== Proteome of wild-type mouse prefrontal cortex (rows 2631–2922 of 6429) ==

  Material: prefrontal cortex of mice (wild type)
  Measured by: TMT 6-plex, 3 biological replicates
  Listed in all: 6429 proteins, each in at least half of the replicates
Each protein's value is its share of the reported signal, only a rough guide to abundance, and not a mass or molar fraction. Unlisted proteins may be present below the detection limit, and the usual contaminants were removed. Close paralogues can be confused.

  Rbfox3, RNA binding protein fox-1 homolog 3 [Q8BIF2] | 37 ppm
  Abcb7, Iron-sulfur clusters transporter ABCB7, mitochondrial [Q61102] | 37 ppm
  Sez6l2, Seizure 6-like protein 2 [Q4V9Z5] | 36 ppm
  Ppp1r13b, Apoptosis-stimulating of p53 protein 1 [Q62415] | 36 ppm
  Ptgfrn, Prostaglandin F2 receptor negative regulator [Q9WV91] | 36 ppm
  Copg1, Coatomer subunit gamma-1 [Q9QZE5] | 36 ppm
  Hid1, Protein HID1 [Q8R1F6] | 36 ppm
  Eps8, Epidermal growth factor receptor kinase substrate 8 [Q08509] | 36 ppm
  Eml2, Echinoderm microtubule-associated protein-like 2 [Q7TNG5] | 36 ppm
  Ube2z, Ubiquitin-conjugating enzyme E2 Z [Q3UE37] | 36 ppm
  Gmds, GDP-mannose 4,6 dehydratase [Q8K0C9] | 36 ppm
  Eml4, Echinoderm microtubule-associated protein-like 4 [Q3UMY5] | 36 ppm
  Usp11, Ubiquitin carboxyl-terminal hydrolase 11 [Q99K46] | 36 ppm
  Xpo5, Exportin-5 [Q924C1] | 36 ppm
  Mcts1, Malignant T-cell-amplified sequence 1 [Q9DB27] | 36 ppm
  Drg1, Developmentally-regulated GTP-binding protein 1 [P32233] | 36 ppm
  Clptm1, Putative lipid scramblase CLPTM1 [Q8VBZ3] | 36 ppm
  Myo1c, Unconventional myosin-Ic [Q9WTI7] | 36 ppm
  Plxnb2, Plexin-B2 [B2RXS4] | 36 ppm
  Gpt2, Alanine aminotransferase 2 [Q8BGT5] | 36 ppm
  Faf2, FAS-associated factor 2 [Q3TDN2] | 36 ppm
  Them6, Protein THEM6 [Q80ZW2] | 36 ppm
  S100a13, Protein S100-A13 [P97352] | 36 ppm
  Fkbp5, Peptidyl-prolyl cis-trans isomerase FKBP5 [Q64378] | 36 ppm
  Ppp1r2, Protein phosphatase inhibitor 2 [Q9DCL8] | 36 ppm
  Kcnq2, Potassium voltage-gated channel subfamily KQT member 2 [Q9Z351] | 36 ppm
  Rpl22, Large ribosomal subunit protein eL22 [P67984] | 36 ppm
  Eloc, Elongin-C [P83940] | 36 ppm
  Rab27b, Ras-related protein Rab-27B [Q99P58] | 36 ppm
  Wnk1, Serine/threonine-protein kinase WNK1 [P83741] | 36 ppm
  Taco1, Translational activator of cytochrome c oxidase 1 [Q8K0Z7] | 36 ppm
  Gpsm1, G-protein-signaling modulator 1 [Q6IR34] | 36 ppm
  Ccdc136, Coiled-coil domain-containing protein 136 [Q3TVA9] | 36 ppm
  Nyap2, Neuronal tyrosine-phosphorylated phosphoinositide-3-kinase adapter 2 [Q8BM65] | 36 ppm
  Csnk1a1, Casein kinase I isoform alpha [Q8BK63] | 36 ppm
  Urod, Uroporphyrinogen decarboxylase [P70697] | 36 ppm
  Tmem35a, Novel acetylcholine receptor chaperone [Q9D328] | 36 ppm
  Pvalb, Parvalbumin alpha [P32848] | 36 ppm
  Stx6, Syntaxin-6 [Q9JKK1] | 35 ppm
  Sema4d, Semaphorin-4D [O09126] | 35 ppm
  Ipo4, Importin-4 [Q8VI75] | 35 ppm
  Trappc10, Trafficking protein particle complex subunit 10 [Q3TLI0] | 35 ppm
  Gabrb3, Gamma-aminobutyric acid receptor subunit beta-3 [P63080] | 35 ppm
  Gclm, Glutamate--cysteine ligase regulatory subunit [O09172] | 35 ppm
  Lama5, Laminin subunit alpha-5 [Q61001] | 35 ppm
  Rwdd1, RWD domain-containing protein 1 [Q9CQK7] | 35 ppm
  Msra, Mitochondrial peptide methionine sulfoxide reductase [Q9D6Y7] | 35 ppm
  Eif3f, Eukaryotic translation initiation factor 3 subunit F [Q9DCH4] | 35 ppm
  Mff, Mitochondrial fission factor [Q6PCP5] | 35 ppm
  Ube2f, NEDD8-conjugating enzyme UBE2F [Q9CY34] | 35 ppm
  Thsd7a, Thrombospondin type-1 domain-containing protein 7A [Q69ZU6] | 35 ppm
  Slc27a1, Long-chain fatty acid transport protein 1 [Q60714] | 35 ppm
  Adar, Double-stranded RNA-specific adenosine deaminase [Q99MU3] | 35 ppm
  Cstf2, Cleavage stimulation factor subunit 2 [Q8BIQ5] | 35 ppm
  Camlg, Guided entry of tail-anchored proteins factor CAMLG [P49070] | 35 ppm
  Spon1, Spondin-1 [Q8VCC9] | 35 ppm
  Fkbp2, Peptidyl-prolyl cis-trans isomerase FKBP2 [P45878] | 35 ppm
  Slc9a1, Sodium/hydrogen exchanger 1 [Q61165] | 35 ppm
  Nudt2, Bis(5'-nucleosyl)-tetraphosphatase [asymmetrical] [P56380] | 35 ppm
  Cacng3, Voltage-dependent calcium channel gamma-3 subunit [Q9JJV5] | 35 ppm
  Ehd4, EH domain-containing protein 4 [Q9EQP2] | 35 ppm
  Gopc, Golgi-associated PDZ and coiled-coil motif-containing protein [Q8BH60] | 35 ppm
  Cavin1, Caveolae-associated protein 1 [O54724] | 35 ppm
  Vps8, Vacuolar protein sorting-associated protein 8 homolog [Q0P5W1] | 35 ppm
  Cdh8, Cadherin-8 [P97291] | 35 ppm
  Klhl22, Kelch-like protein 22 [Q99JN2] | 35 ppm
  Rpl37, Large ribosomal subunit protein eL37 [Q9D823] | 35 ppm
  Eif3k, Eukaryotic translation initiation factor 3 subunit K [Q9DBZ5] | 35 ppm
  Gigyf2, GRB10-interacting GYF protein 2 [Q6Y7W8] | 35 ppm
  Rps21, Small ribosomal subunit protein eS21 [Q9CQR2] | 35 ppm
  Paip1, Polyadenylate-binding protein-interacting protein 1 [Q8VE62] | 35 ppm
  Atrn, Attractin [Q9WU60] | 35 ppm
  Fdxr, NADPH:adrenodoxin oxidoreductase, mitochondrial [Q61578] | 35 ppm
  Slc16a7, Monocarboxylate transporter 2 [O70451] | 35 ppm
  Cacnb1, Voltage-dependent L-type calcium channel subunit beta-1 [Q8R3Z5] | 35 ppm
  Rasgrf1, Ras-specific guanine nucleotide-releasing factor 1 [P27671] | 35 ppm
  Hdgfl2, Hepatoma-derived growth factor-related protein 2 [Q3UMU9] | 35 ppm
  Slc25a51, Mitochondrial nicotinamide adenine dinucleotide transporter SLC25A51 [Q5HZI9] | 34 ppm
  Cbx5, Chromobox protein homolog 5 [Q61686] | 34 ppm
  Nell2, Protein kinase C-binding protein NELL2 [Q61220] | 34 ppm
  Synj2bp, Synaptojanin-2-binding protein [Q9D6K5] | 34 ppm
  Kpna1, Importin subunit alpha-5 [Q60960] | 34 ppm
  Ndufaf7, Protein arginine methyltransferase NDUFAF7, mitochondrial [Q9CWG8] | 34 ppm
  Mrps31, Small ribosomal subunit protein mS31 [Q61733] | 34 ppm
  Pmm2, Phosphomannomutase 2 [Q9Z2M7] | 34 ppm
  Ak2, Adenylate kinase 2, mitochondrial [Q9WTP6] | 34 ppm
  Clstn3, Calsyntenin-3 [Q99JH7] | 34 ppm
  Pam, Peptidyl-glycine alpha-amidating monooxygenase [P97467] | 34 ppm
  Zwint, Outer kinetochore KNL1 complex subunit ZWINT [Q9CQU5] | 34 ppm
  Akap7, A-kinase anchor protein 7 isoform gamma [Q7TN79] | 34 ppm
  Nup98, Nuclear pore complex protein Nup98-Nup96 [Q6PFD9] | 34 ppm
  Dip2a, Disco-interacting protein 2 homolog A [Q8BWT5] | 34 ppm
  Cxadr, Coxsackievirus and adenovirus receptor homolog [P97792] | 34 ppm
  Sec63, Translocation protein SEC63 homolog [Q8VHE0] | 34 ppm
  Cdc5l, Cell division cycle 5-like protein [Q6A068] | 34 ppm
  Ago2, Protein argonaute-2 [Q8CJG0] | 34 ppm
  Sarm1, NAD(+) hydrolase SARM1 [Q6PDS3] | 34 ppm
  Myo7a, Unconventional myosin-VIIa [P97479] | 34 ppm
  Mob4, MOB-like protein phocein [Q6PEB6] | 34 ppm
  Ap1s1, AP-1 complex subunit sigma-1A [P61967] | 34 ppm
  Uap1l1, UDP-N-acetylhexosamine pyrophosphorylase-like protein 1 [Q3TW96] | 34 ppm
  Ppp1cb, Serine/threonine-protein phosphatase PP1-beta catalytic subunit [P62141] | 34 ppm
  Naa35, N-alpha-acetyltransferase 35, NatC auxiliary subunit [Q6PHQ8] | 34 ppm
  C1qb, Complement C1q subcomponent subunit B [P14106] | 34 ppm
  Edc4, Enhancer of mRNA-decapping protein 4 [Q3UJB9] | 34 ppm
  Pnn, Pinin [O35691] | 34 ppm
  Herc4, Probable E3 ubiquitin-protein ligase HERC4 [Q6PAV2] | 34 ppm
  Ddx23, Probable ATP-dependent RNA helicase DDX23 [D3Z0M9] | 34 ppm
  Ksr1, Kinase suppressor of Ras 1 [Q61097] | 34 ppm
  Grk6, G protein-coupled receptor kinase 6 [O70293] | 34 ppm
  Chmp1b2, Charged multivesicular body protein 1B2 [Q9CQD4] | 34 ppm
  Ggps1, Geranylgeranyl pyrophosphate synthase [Q9WTN0] | 34 ppm
  Spta1, Spectrin alpha chain, erythrocytic 1 [P08032] | 34 ppm
  Tax1bp1, Tax1-binding protein 1 homolog [Q3UKC1] | 34 ppm
  Vps16, Vacuolar protein sorting-associated protein 16 homolog [Q920Q4] | 34 ppm
  Mbnl2, Muscleblind-like protein 2 [Q8C181] | 34 ppm
  Pex14, Peroxisomal membrane protein PEX14 [Q9R0A0] | 34 ppm
  Srsf5, Serine/arginine-rich splicing factor 5 [O35326] | 34 ppm
  Sdhaf2, Succinate dehydrogenase assembly factor 2, mitochondrial [Q8C6I2] | 34 ppm
  Bpgm, Bisphosphoglycerate mutase [P15327] | 33 ppm
  Yjefn3, YjeF N-terminal domain-containing protein 3 [F6W8I0] | 33 ppm
  Tsc2, Tuberin [Q61037] | 33 ppm
  Lrrtm4, Leucine-rich repeat transmembrane neuronal protein 4 [Q80XG9] | 33 ppm
  Kcna2, Potassium voltage-gated channel subfamily A member 2 [P63141] | 33 ppm
  Acp6, Lysophosphatidic acid phosphatase type 6 [Q8BP40] | 33 ppm
  Shc3, SHC-transforming protein 3 [Q61120] | 33 ppm
  Jam3, Junctional adhesion molecule C [Q9D8B7] | 33 ppm
  RO60, RNA-binding protein Ro60 [O08848] | 33 ppm
  Stk38l, Serine/threonine-protein kinase 38-like [Q7TSE6] | 33 ppm
  Smcr8, Guanine nucleotide exchange protein SMCR8 [Q3UMB5] | 33 ppm
  Pdlim5, PDZ and LIM domain protein 5 [Q8CI51] | 33 ppm
  Nolc1, Nucleolar and coiled-body phosphoprotein 1 [E9Q5C9] | 33 ppm
  Tmt1a, Methyltransferase like 7A1 [Q8C6B0] | 33 ppm
  Dnajb14, DnaJ homolog subfamily B member 14 [Q149L6] | 33 ppm
  Psme3, Proteasome activator complex subunit 3 [P61290] | 33 ppm
  Slc1a4, Neutral amino acid transporter A [O35874] | 33 ppm
  Gaa, Lysosomal alpha-glucosidase [P70699] | 33 ppm
  Taok2, Serine/threonine-protein kinase TAO2 [Q6ZQ29] | 33 ppm
  Necab2, N-terminal EF-hand calcium-binding protein 2 [Q91ZP9] | 33 ppm
  F8a1, 40-kDa huntingtin-associated protein [Q00558] | 33 ppm
  Tiam2, Rho guanine nucleotide exchange factor TIAM2 [Q6ZPF3] | 33 ppm
  Dnajb12, DnaJ homolog subfamily B member 12 [Q9QYI4] | 33 ppm
  Smarca2, SWI/SNF-related matrix-associated actin-dependent regulator of chromatin subfamily A member 2 [Q6DIC0] | 33 ppm
  Mlc1, Membrane protein MLC1 [Q8VHK5] | 33 ppm
  Coq6, Ubiquinone biosynthesis monooxygenase COQ6, mitochondrial [Q8R1S0] | 33 ppm
  Hacd3, Very-long-chain (3R)-3-hydroxyacyl-CoA dehydratase 3 [Q8K2C9] | 33 ppm
  Igbp1, Immunoglobulin-binding protein 1 [Q61249] | 33 ppm
  Ica1, Islet cell autoantigen 1 [P97411] | 33 ppm
  Acy1, Aminoacylase-1 [Q99JW2] | 33 ppm
  Tbc1d10a, TBC1 domain family member 10A [P58802] | 33 ppm
  Tmem109, Voltage-gated monoatomic cation channel TMEM109 [Q3UBX0] | 33 ppm
  Ncoa7, Nuclear receptor coactivator 7 [Q6DFV7] | 33 ppm
  Plxnc1, Plexin-C1 [Q9QZC2] | 33 ppm
  Mrps16, Small ribosomal subunit protein bS16m [Q9CPX7] | 33 ppm
  Psph, Phosphoserine phosphatase [Q99LS3] | 33 ppm
  Rgs17, Regulator of G-protein signaling 17 [Q9QZB0] | 33 ppm
  Mrpl37, Large ribosomal subunit protein mL37 [Q921S7] | 33 ppm
  Get4, Golgi to ER traffic protein 4 homolog [Q9D1H7] | 33 ppm
  Inf2, Inverted formin-2 [Q0GNC1] | 32 ppm
  Atp2c1, Calcium-transporting ATPase type 2C member 1 [Q80XR2] | 32 ppm
  Smarca5, SWI/SNF-related matrix-associated actin-dependent regulator of chromatin subfamily A member 5 [Q91ZW3] | 32 ppm
  Mrps5, Small ribosomal subunit protein uS5m [Q99N87] | 32 ppm
  Itgb8, Integrin beta-8 [Q0VBD0] | 32 ppm
  Cetn2, Centrin-2 [Q9R1K9] | 32 ppm
  Aprt, Adenine phosphoribosyltransferase [P08030] | 32 ppm
  Akt3, RAC-gamma serine/threonine-protein kinase [Q9WUA6] | 32 ppm
  Carm1, Histone-arginine methyltransferase CARM1 [Q9WVG6] | 32 ppm
  Celsr2, Cadherin EGF LAG seven-pass G-type receptor 2 [Q9R0M0] | 32 ppm
  Babam1, BRISC and BRCA1-A complex member 1 [Q3UI43] | 32 ppm
  Plekha6, Pleckstrin homology domain-containing family A member 6 [Q7TQG1] | 32 ppm
  Hdac6, Protein deacetylase HDAC6 [Q9Z2V5] | 32 ppm
  Gemin5, Gem-associated protein 5 [Q8BX17] | 32 ppm
  Fam114a2, Protein FAM114A2 [Q8VE88] | 32 ppm
  Dhx57, Putative ATP-dependent RNA helicase DHX57 [Q6P5D3] | 32 ppm
  Pabpn1, Polyadenylate-binding protein 2 [Q8CCS6] | 32 ppm
  Gmpr2, GMP reductase 2 [Q99L27] | 32 ppm
  Fmnl2, Formin-like protein 2 [A2APV2] | 32 ppm
  Mtss2, Protein MTSS 2 [Q6P9S0] | 32 ppm
  Rab5a, Ras-related protein Rab-5A [Q9CQD1] | 32 ppm
  Zyx, Zyxin [Q62523] | 32 ppm
  Ubtf, Nucleolar transcription factor 1 [P25976] | 32 ppm
  Akap10, A-kinase anchor protein 10, mitochondrial [O88845] | 32 ppm
  Ccdc127, Coiled-coil domain-containing protein 127 [Q3TC33] | 32 ppm
  Grcc10, Protein C10 [O35127] | 32 ppm
  Eif3m, Eukaryotic translation initiation factor 3 subunit M [Q99JX4] | 32 ppm
  Mtmr6, Phosphatidylinositol-3,5-bisphosphate 3-phosphatase MTMR6 [Q8VE11] | 32 ppm
  Nit1, Deaminated glutathione amidase [Q8VDK1] | 32 ppm
  Otud6b, Deubiquitinase OTUD6B [Q8K2H2] | 32 ppm
  Washc5, WASH complex subunit 5 [Q8C2E7] | 32 ppm
  Vac14, Protein VAC14 homolog [Q80WQ2] | 32 ppm
  Eci2, Enoyl-CoA delta isomerase 2 [Q9WUR2] | 32 ppm
  Sez6l, Seizure 6-like protein [Q6P1D5] | 32 ppm
  Cnbp, CCHC-type zinc finger nucleic acid binding protein [P53996] | 32 ppm
  Ube3c, Ubiquitin-protein ligase E3C [Q80U95] | 32 ppm
  Slc6a7, Sodium-dependent proline transporter [Q6PGE7] | 32 ppm
  Cfap36, Cilia- and flagella-associated protein 36 [Q8C6E0] | 32 ppm
  Rbsn, Rabenosyn-5 [Q80Y56] | 32 ppm
  Trip12, E3 ubiquitin-protein ligase TRIP12 [G5E870] | 32 ppm
  Rnf123, E3 ubiquitin-protein ligase RNF123 [Q5XPI3] | 32 ppm
  Stim1, Stromal interaction molecule 1 [P70302] | 32 ppm
  Ccdc85a, Coiled-coil domain-containing protein 85A [Q5SP85] | 32 ppm
  Dgkq, Diacylglycerol kinase theta [Q6P5E8] | 32 ppm
  Iqgap1, Ras GTPase-activating-like protein IQGAP1 [Q9JKF1] | 32 ppm
  Lman1, Protein ERGIC-53 [Q9D0F3] | 31 ppm
  Hsdl1, Inactive hydroxysteroid dehydrogenase-like protein 1 [Q8BTX9] | 31 ppm
  Atl2, Atlastin-2 [Q6PA06] | 31 ppm
  Ipcef1, Interactor protein for cytohesin exchange factors 1 [Q5DU31] | 31 ppm
  Tmed7, Transmembrane emp24 domain-containing protein 7 [D3YZZ5] | 31 ppm
  Serpinb9, Leukocyte elastase inhibitor [O08797] | 31 ppm
  Hapln4, Hyaluronan and proteoglycan link protein 4 [Q80WM4] | 31 ppm
  Ophn1, Oligophrenin-1 [Q99J31] | 31 ppm
  P33monox, Putative monooxygenase p33MONOX [Q9DBN4] | 31 ppm
  Mast3, Microtubule-associated serine/threonine-protein kinase 3 [Q3U214] | 31 ppm
  Rbm39, RNA-binding protein 39 [Q8VH51] | 31 ppm
  Chmp2a, Charged multivesicular body protein 2a [Q9DB34] | 31 ppm
  Znf512, Zinc finger protein 512 [Q69Z99] | 31 ppm
  Ech1, Delta(3,5)-Delta(2,4)-dienoyl-CoA isomerase, mitochondrial [O35459] | 31 ppm
  Rftn2, Raftlin-2 [Q8CHX7] | 31 ppm
  Gucy1a1, Guanylate cyclase soluble subunit alpha-1 [Q9ERL9] | 31 ppm
  Ttc1, Tetratricopeptide repeat protein 1 [Q91Z38] | 31 ppm
  Adsl, Adenylosuccinate lyase [P54822] | 31 ppm
  Zdhhc5, Palmitoyltransferase ZDHHC5 [Q8VDZ4] | 31 ppm
  Dnal1, Dynein axonemal light chain 1 [Q05A62] | 31 ppm
  Enpp6, Glycerophosphocholine cholinephosphodiesterase ENPP6 [Q8BGN3] | 31 ppm
  Ppip5k1, Inositol hexakisphosphate and diphosphoinositol-pentakisphosphate kinase 1 [A2ARP1] | 31 ppm
  F3, Tissue factor [P20352] | 31 ppm
  Mta2, Metastasis-associated protein MTA2 [Q9R190] | 31 ppm
  Tubb6, Tubulin beta-6 chain [Q922F4] | 31 ppm
  Tra2b, Transformer-2 protein homolog beta [P62996] | 31 ppm
  Ndufb2, NADH dehydrogenase [ubiquinone] 1 beta subcomplex subunit 2, mitochondrial [Q9CPU2] | 31 ppm
  Nup153, Nuclear pore complex protein Nup153 [E9Q3G8] | 31 ppm
  Mlf2, Myeloid leukemia factor 2 [Q99KX1] | 31 ppm
  Cygb, Cytoglobin [Q9CX80] | 31 ppm
  Arap1, Arf-GAP with Rho-GAP domain, ANK repeat and PH domain-containing protein 1 [Q4LDD4] | 31 ppm
  Nanp, N-acylneuraminate-9-phosphatase [Q9CPT3] | 31 ppm
  Speg, Striated muscle-specific serine/threonine-protein kinase [Q62407] | 31 ppm
  Doc2a, Double C2-like domain-containing protein alpha [Q7TNF0] | 31 ppm
  Ttc9, Tetratricopeptide repeat protein 9A [Q3V038] | 31 ppm
  Tmcc1, Transmembrane and coiled-coil domains protein 1 [Q69ZZ6] | 31 ppm
  Pcp4l1, Purkinje cell protein 4-like protein 1 [Q6W8Q3] | 31 ppm
  Heatr5b, HEAT repeat-containing protein 5B [Q8C547] | 31 ppm
  Syt11, Synaptotagmin-11 [Q9R0N3] | 31 ppm
  Chm, Rab proteins geranylgeranyltransferase component A 1 [Q9QXG2] | 31 ppm
  Ssr4, Translocon-associated protein subunit delta [Q62186] | 31 ppm
  Oxsm, 3-oxoacyl-[acyl-carrier-protein] synthase, mitochondrial [Q9D404] | 31 ppm
  Gbp2, Guanylate-binding protein 2 [Q9Z0E6] | 31 ppm
  Ankrd28, Serine/threonine-protein phosphatase 6 regulatory ankyrin repeat subunit A [Q505D1] | 31 ppm
  Ampd3, AMP deaminase 3 [O08739] | 31 ppm
  Cntfr, Ciliary neurotrophic factor receptor subunit alpha [O88507] | 31 ppm
  Snw1, SNW domain-containing protein 1 [Q9CSN1] | 31 ppm
  Sars2, Serine--tRNA ligase, mitochondrial [Q9JJL8] | 31 ppm
  Tdrkh, Tudor and KH domain-containing protein [Q80VL1] | 31 ppm
  Cdk14, Cyclin-dependent kinase 14 [O35495] | 31 ppm
  Ankrd34a, Ankyrin repeat domain 34A [B2RW11] | 31 ppm
  Pcdh7, Protocadherin 7 [A2RS43] | 30 ppm
  Astn2, Astrotactin-2 [Q80Z10] | 30 ppm
  Fbxo42, F-box only protein 42 [Q6PDJ6] | 30 ppm
  Pdzd8, PDZ domain-containing protein 8 [B9EJ80] | 30 ppm
  Pgs1, CDP-diacylglycerol--glycerol-3-phosphate 3-phosphatidyltransferase, mitochondrial [Q8BHF7] | 30 ppm
  Cd34, Hematopoietic progenitor cell antigen CD34 [Q64314] | 30 ppm
  Armt1, Damage-control phosphatase ARMT1 [A6H630] | 30 ppm
  Myo1d, Unconventional myosin-Id [Q5SYD0] | 30 ppm
  Lrba, Lipopolysaccharide-responsive and beige-like anchor protein [Q9ESE1] | 30 ppm
  Mrpl3, Large ribosomal subunit protein uL3m [Q99N95] | 30 ppm
  Lmbrd2, G-protein coupled receptor-associated protein LMBRD2 [Q8C561] | 30 ppm
  Acsf3, Malonate--CoA ligase ACSF3, mitochondrial [Q3URE1] | 30 ppm
  Ube2h, Ubiquitin-conjugating enzyme E2 H [P62257] | 30 ppm
  Dpp9, Dipeptidyl peptidase 9 [Q8BVG4] | 30 ppm
  Rae1, mRNA export factor [Q8C570] | 30 ppm
  Tbc1d9b, TBC1 domain family member 9B [Q5SVR0] | 30 ppm
  Mtres1, Mitochondrial transcription rescue factor 1 [Q9CQF4] | 30 ppm
  Kcnj3, G protein-activated inward rectifier potassium channel 1 [P63250] | 30 ppm
  Prkab2, 5'-AMP-activated protein kinase subunit beta-2 [Q6PAM0] | 30 ppm
  Sf1, Splicing factor 1 [Q64213] | 30 ppm
  Tmem43, Transmembrane protein 43 [Q9DBS1] | 30 ppm
  Sdk2, Protein sidekick-2 [Q6V4S5] | 30 ppm
  Igf2r, Cation-independent mannose-6-phosphate receptor [Q07113] | 30 ppm
  Cox7a2, Cytochrome c oxidase subunit 7A2, mitochondrial [P48771] | 30 ppm
  Wdr11, WD repeat-containing protein 11 [Q8K1X1] | 30 ppm
  Abraxas2, BRISC complex subunit Abraxas 2 [Q3TCJ1] | 30 ppm
  Pdpr, Pyruvate dehydrogenase phosphatase regulatory subunit, mitochondrial [Q7TSQ8] | 30 ppm
  Ca4, Carbonic anhydrase 4 [Q64444] | 30 ppm
  Padi2, Protein-arginine deiminase type-2 [Q08642] | 30 ppm
  Nherf2, Na(+)/H(+) exchange regulatory cofactor NHE-RF2 [Q9JHL1] | 30 ppm
  Bpnt2, Golgi-resident adenosine 3',5'-bisphosphate 3'-phosphatase [Q80V26] | 30 ppm
  Thyn1, Thymocyte nuclear protein 1 [Q91YJ3] | 30 ppm
  Lsm8, U6 snRNA-associated Sm-like protein LSm8 [Q6ZWM4] | 30 ppm
  Egfr, Epidermal growth factor receptor [Q01279] | 30 ppm
  Emc8, ER membrane protein complex subunit 8 [O70378] | 30 ppm
  Cobl, Protein cordon-bleu [Q5NBX1] | 30 ppm
  Tuba8, Tubulin alpha-8 chain [Q9JJZ2] | 30 ppm
  Hint3, Adenosine 5'-monophosphoramidase HINT3 [Q9CPS6] | 30 ppm